## UBE2N, Ubiquitin conjugating enzyme E2 N, Felis catus

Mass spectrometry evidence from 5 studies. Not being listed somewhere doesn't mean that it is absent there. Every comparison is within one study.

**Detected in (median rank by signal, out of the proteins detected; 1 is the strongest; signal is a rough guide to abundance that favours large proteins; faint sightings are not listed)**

- oocytes — rank 160 of 3200 (1 study)
- skeletal muscle — rank 170 of 2100 (1 study)
- connective tissue — rank 230 of 1800 (1 study)
- brain — rank 390 of 1300 (1 study)
- renal cortex — rank 670 of 2600 (1 study)
- renal medulla — rank 690 of 2400 (1 study)
- blood serum — rank 730 of 1600 (1 study)